# Homo sapiens DENN domain-containing protein 2A (DENND2A)

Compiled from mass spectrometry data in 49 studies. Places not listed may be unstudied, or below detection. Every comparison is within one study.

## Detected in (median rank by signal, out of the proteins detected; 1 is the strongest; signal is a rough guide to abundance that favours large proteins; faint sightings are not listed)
* prostate cancer cells — #740 of 9600 (1 study)
* OPM-2 cells — #1300 of 8100 (1 study)
* LP-1 cells — #1600 of 8100 (1 study)
* decidua — #850 of 1900 (1 study)
* liver spheroids — #840 of 1500 (1 study)
* DKFZ-BT40 cells — #1800 of 5600 (1 study)
* MRC-5 cells — #2300 of 5900 (1 study)
* ovarian tumor — #2900 of 8900 (1 study)
* patient-derived glioblastoma cells — #2000 of 4100 (1 study)
* DKFZ-BT66 cells — #2600 of 5700 (1 study)
* SU.86.86 cells — #3300 of 7900 (1 study)
* MRC-5 cells (Homo sapiens with Simian adenovirus Y25 with Severe acute respiratory syndrome coronavirus 2) — #2900 of 5900 (1 study)
* ARPE-19 cells — #3500 of 8300 (1 study)
* LGG275 astrocytoma cells — #2900 of 5300 (1 study)
* IGROV1 cells — #3000 of 5200 (1 study)
* JHOC-5 cells — #3000 of 5100 (1 study)
* iPSC-derived neural cells — #3900 of 8300 (1 study)
* ES-2 cells — #3000 of 4800 (1 study)
* KURAMOCHI cells — #3200 of 5100 (1 study)
* SH-SY5Y cells — #4500 of 9500 (2 studies, 4500 to 4600)
* OVSAHO cells — #3300 of 5000 (1 study)
* cerebral organoids — #3400 of 5100 (2 studies, 1700 to 5100)
* BT-549 cells — #4300 of 7500 (1 study)
* iPSC-derived astrocytes — #4000 of 6100 (2 studies, 3000 to 4900)
* induced neurons — #4600 of 7600 (3 studies, 3000 to 5000)
* iPSC-derived astrocytes (Homo sapiens with JC polyomavirus) — #4600 of 7600 (1 study)
* COR-L24 cells — #5000 of 8500 (1 study)
* head and neck squamous cell carcinoma tumor — #5200 of 9200 (1 study)
* iPSC-derived retinal pigment epithelium — #4800 of 7600 (1 study)
* iPSC-derived neuronal cells — #4800 of 7600 (1 study)
* neural stem cells — #5200 of 8400 (2 studies, 3500 to 7000)
* lentoid bodies — #5500 of 8700 (1 study)
* kidney tubular epithelial cells — #5700 of 9200 (1 study)
* KCNR cells — #5800 of 8700 (1 study)
* PC-3 cells — #6100 of 9000 (1 study)
* Merkel cell carcinoma xenograft tumor (Homo sapiens with Mus musculus) — #7400 of 11000 (1 study)

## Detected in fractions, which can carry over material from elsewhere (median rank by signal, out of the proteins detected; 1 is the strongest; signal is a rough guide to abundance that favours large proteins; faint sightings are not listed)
* glioblastoma cells, mitochondria-associated membranes — #730 of 7500 (1 study)
* U2OS cells, chromatin — #830 of 3100 (1 study)

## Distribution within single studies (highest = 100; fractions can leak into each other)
* fractions of neural stem cells: nucleus 100, whole 46, cytosol 35

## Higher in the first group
* H9 human embryonic stem cells differentiating into induced neurons by NGN2 induction; day 1 vs day 0 of neuronal differentiation: 1.5x (n=2)
* H9 human embryonic stem cells differentiating into induced neurons by NGN2 induction; day 2 vs day 0 of neuronal differentiation: 3.3x (n=2)
* H9 human embryonic stem cells differentiating into induced neurons by NGN2 induction; day 4 vs day 0 of neuronal differentiation: 4.3x (n=2)
* H9 human embryonic stem cells differentiating into induced neurons by NGN2 induction; day 6 vs day 0 of neuronal differentiation: 4.2x (n=2); this study has 3 more such comparisons
* human iPSC-derived cells carrying doxycycline-inducible NGN2, cultured feeder-free; day 7 of neuronal induction vs undifferentiated iPSCs: 6.2x (n=3)
* human iPSC-derived cells carrying doxycycline-inducible NGN2, cultured feeder-free; day 14 of neuronal induction vs undifferentiated iPSCs: 5.6x (n=3)
* human KOLF2.1J iPSCs differentiated into neurons in culture; day 7 of neuronal differentiation vs undifferentiated iPSCs: 3.7x (n=5)
* human KOLF2.1J iPSCs differentiated into neurons in culture; day 10 of neuronal differentiation vs undifferentiated iPSCs: 3x (n=5)
* human LX2 hepatic stellate cells; A-83-01 vs no inhibitor, both with TGFb: 3.2x (n=3)
* human LX2 hepatic stellate cells; 25% cell-free amniotic fluid vs none, both with TGFb: 2.1x (n=3)
* human RPE1 cells arrested in G1 with palbociclib; palbociclib 6 days vs 2 days: 2.1x (n=3)
* human RPE1 cells arrested in G1 with palbociclib; palbociclib alone (enlarged) vs palbociclib plus Torin1 for 6 days: 1.5x (n=3)
* human SH-SY5Y neuroblastoma cells; differentiated vs undifferentiated, wild type: quantified only in Diff WT (n=3)
* human WI-38 fibroblast cells; aging vs control: 2x

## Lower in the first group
* patient-derived GNS166 glioma stem cells cultured as adherent neural stem cell cultures; 5 µM FRB44 vs untreated: 2.1x (n=4)
* patient-derived GNS166 glioma stem cells cultured as adherent neural stem cell cultures; 5 µM FRB56 vs untreated: 1.7x (n=4)
* human induced pluripotent stem cells 201B7 vs human dermal fibroblasts HDF1388 in culture; iPSC 201B7 vs parental dermal fibroblasts: 9.8x (n=3)
* primary human kidney proximal tubular epithelial cells (hTECs) expanded in culture; TGF-β for 48 h (samples labelled tgfb_1ug) vs untreated: 1.4x (n=3)
* primary human kidney proximal tubular epithelial cells (hTECs) expanded in culture; TGF-β for 48 h (samples labelled tgfb_2ug) vs untreated: 1.4x (n=3)
* culture supernatant of human THP-1 cells; TNF plus cycloheximide (24 h) vs before treatment: 3.4x (n=4)
* tissue-engineered human veins; reconditioning with whole blood vs decellularized: 1.6x (n=15)

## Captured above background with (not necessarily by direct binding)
* anti-FLAG pull-downs from human HEK293T cells co-expressing FICD and PLD3; FICD-FLAG pull-down vs untagged FICD control: 5.1x (n=3)

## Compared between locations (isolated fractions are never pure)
* sorted cells of the IDH1-mutant astrocytoma-derived line LGG275 after growth factor withdrawal; CD44-negative GLAST-negative oligodendrocyte-like cells vs CD44-positive GLAST-positive astrocyte-like cells: quantified only in astrocyte-like (n=3)
* human neural stem cells; nucleus vs whole cell input: 2.2x higher (n=4)
* human neural stem cells; nucleus vs cytosol: 2.9x higher (n=4)

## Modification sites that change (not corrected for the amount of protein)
* S309 phosphorylation (Q9ULE3): human RPE-1 retinal pigment epithelial cells; DYRK1A(WT)-SFB overexpression vs parental: 1.5x higher (n=4)
* S309 phosphorylation (Q9ULE3): human RPE-1 retinal pigment epithelial cells; kinase-dead DYRK1A(K188R)-SFB vs wild-type DYRK1A-SFB overexpression: 1.7x lower (n=4)
* S365 phosphorylation (Q9ULE3): human pluripotent stem cells differentiating into cerebral organoids; 4 days vs 0 min of differentiation: 1.9x higher (n=4)
* S365 phosphorylation (Q9ULE3): human pluripotent stem cells differentiating into cerebral organoids; 8 days vs 0 min of differentiation: 2x higher (n=4)
* S504 phosphorylation (Q9ULE3): human retinal pigment epithelial cells; USP7 inhibitor (4 h) vs untreated: 1.5x lower (n=2)